# Gcfc2 Intron Large complex component GCFC2, Mus musculus

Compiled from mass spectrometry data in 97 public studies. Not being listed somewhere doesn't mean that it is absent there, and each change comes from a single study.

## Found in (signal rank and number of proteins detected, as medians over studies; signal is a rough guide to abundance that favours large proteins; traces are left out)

- fetal liver HSPCs: rank 1200 of 3300 (1 study)
- B16-F10 cells: rank 2000 of 7400 (1 study)
- embryo head: rank 2300 of 7400 (1 study)
- immortalized bone marrow-derived macrophages: rank 1900 of 4400 (1 study)
- MIN6 cells: rank 2700 of 8300 (1 study)
- mIMCD3 cells: rank 2300 of 5500 (1 study)
- lung adenocarcinoma cells: rank 2500 of 5500 (1 study)
- B cells: rank 2800 of 6800 (2 studies, 1400 to 4100)
- anterior presomitic mesoderm: rank 3200 of 7500 (1 study)
- activated splenocytes: rank 2600 of 5000 (1 study)
- activated CD4+ T cells: rank 2600 of 4600 (2 studies, 2300 to 2900)
- somites: rank 3300 of 7500 (1 study)
- ML-1 cells: rank 3300 of 7000 (1 study)
- lymph node T cells: rank 3400 of 7000 (1 study)
- posterior presomitic mesoderm: rank 3500 of 7400 (1 study)
- tenocytes: rank 3200 of 6200 (1 study)
- blood progenitor cells: rank 3700 of 8300 (1 study)
- BMA3.1A7 cells: rank 3100 of 5500 (1 study)
- round spermatids: rank 3300 of 6100 (2 studies)
- iKras PDAC cells: rank 3000 of 5100 (1 study)
- AML cells: rank 3200 of 5600 (1 study)
- NIH-3T3 cells: rank 3000 of 4800 (2 studies, 1900 to 4100)
- spermatogonia: rank 3700 of 7300 (1 study)
- bone marrow-derived macrophages: rank 3900 of 7800 (3 studies, 3600 to 5200)
- B16 cells: rank 3300 of 5600 (1 study)
- embryonic stem cells: rank 3400 of 5600 (8 studies, middle half 3200 to 3700)
- γδT17 cells: rank 3600 of 6100 (1 study)
- head: rank 3700 of 5800 (1 study)
- LLC cells: rank 3600 of 5500 (1 study)
- embryo: rank 3600 of 5400 (2 studies, 3300 to 3900)
- blood myeloid cells: rank 3800 of 6000 (1 study)
- activated B cells: rank 4300 of 7800 (2 studies, 4100 to 4500)
- Th2 cells: rank 4200 of 7200 (2 studies, 4100 to 4300)
- colon epithelial cells: rank 4400 of 7700 (1 study)
- kidney: rank 4100 of 6800 (1 study)
- E0771 cells: rank 3900 of 6000 (1 study)
- spermatocytes: rank 4200 of 7000 (1 study)
- T cells: rank 4200 of 6800 (2 studies, 3700 to 4700)
- hepatoma cells: rank 4700 of 8600 (1 study)
- embryonic fibroblasts: rank 4100 of 6500 (7 studies, 2400 to 5800)
- IMG microglial cells: rank 4500 of 7700 (2 studies, 4400 to 4700)
- muscle stem cells: rank 4300 of 6900 (1 study)
- CD8+ T cells: rank 4400 of 7100 (5 studies, 3700 to 4600)
- microglia: rank 4400 of 7000 (5 studies, 3700 to 6600)
- colon epithelium (Mus musculus with Citrobacter rodentium): rank 4200 of 6300 (1 study)
- fibroblasts: rank 4900 of 7900 (1 study)
- liver: rank 4800 of 7700 (2 studies, 3700 to 5900)
- MutuDC cells: rank 4500 of 6400 (1 study)
- cytotoxic T cells: rank 4500 of 6600 (1 study)
- CD4+ T cells: rank 4800 of 7200 (4 studies, 3700 to 5000)
- testis: rank 5600 of 9600 (2 studies, 5300 to 5800)
- pluripotent stem cells: rank 4800 of 7000 (1 study)
- retina: rank 5000 of 7300 (1 study)
- thymus: rank 5300 of 8000 (1 study)
- spleen: rank 5400 of 8500 (4 studies, 3400 to 5600)
- BV-2 cells: rank 5400 of 8100 (1 study)
- spinal cord macrophages: rank 5800 of 8400 (1 study)

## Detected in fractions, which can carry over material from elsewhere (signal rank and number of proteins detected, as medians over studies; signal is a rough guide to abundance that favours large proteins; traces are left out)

- C2C12 cells, nucleus: rank 1500 of 5800 (1 study)
- embryonic stem cells, chromatin: rank 2400 of 7900 (1 study)

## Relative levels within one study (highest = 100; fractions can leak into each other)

- fractions of neural stem cells: cytosol 100, whole 71, nucleus 41

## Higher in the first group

- CD3/CD28 stimulation for 48 h vs not stimulated, Foxk1 knockout — CD8+ T cells from wild-type mice — 1.5-fold (n=4)
- wild-type LSD1 rescue vs Lsd1 knockout — mouse CCE embryonic stem cells — 1.5-fold (n=4)
- hepatocyte-specific Atg7 knockout vs control — cytoplasmic fraction of livers from 3-month-old C57BL/6 mice — 2.6-fold
- zygotene vs leptotene spermatocytes — sorted male germ cells from mouse testis — 1.7-fold (n=3)

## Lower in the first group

- activated vs naive — primary B cells from mouse lymph nodes — 1.5-fold (n=3)
- Clpp knockout vs control, both with non-targeting siRNA — immortalized mouse embryonic fibroblasts — quantified only in control (n=3)
- Lonp1 siRNA knockdown (48 h) vs non-targeting siRNA — immortalized mouse embryonic fibroblasts — quantified only in control (n=3)
- Clpp knockout plus Lonp1 knockdown vs control — immortalized mouse embryonic fibroblasts — quantified only in control (n=3)
- Lsd1 knockout vs wild type — mouse CCE embryonic stem cells — 1.6-fold (n=4)
- Pam3CSK4 priming then transfected Kdo2-lipid A vs untreated — immortalized bone-marrow-derived macrophages from mice — 1.7-fold (n=3)
- polypharmacy vs untreated control — liver of aged male C57BL/6J mice — 5.9-fold (n=8)
- IgE and IL-4 vs untreated — cultured primary mouse mast cells — 1.8-fold (n=4)
- valinomycin vs vehicle — mouse NIH-3T3 fibroblasts — quantified only in DMSO control (n=3)
- early pachytene vs zygotene spermatocytes — sorted male germ cells from mouse testis — 1.8-fold (n=3)
- 4 weeks vs 1 week of age — spleen of C57BL/6J mice — 1.6-fold (n=10)

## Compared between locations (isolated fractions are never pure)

- nucleus vs cytosol — mouse neural stem cells — 2.4-fold lower (n=4)

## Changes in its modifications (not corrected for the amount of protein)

- S118 phosphorylation (Q8BKT3): Ybx1 shRNA knockdown vs non-targeting shRNA — mouse Ba/F3 pro-B cells expressing JAK2 V617F — 1.5-fold lower (n=4)
- S85 and/or T86 phosphorylation (Q8BKT3): human ULK1 re-expression vs vector control, both starved in HBSS — ULK1/ULK2 double knockout mouse embryonic fibroblasts — 1.7-fold lower (n=5)
- T86 phosphorylation (Q8BKT3): 32 °C vs 37 °C, both in 350 mOsm/l medium — quiescent primary lung fibroblasts from mice, grown to confluence in culture — 1.3-fold higher (n=2)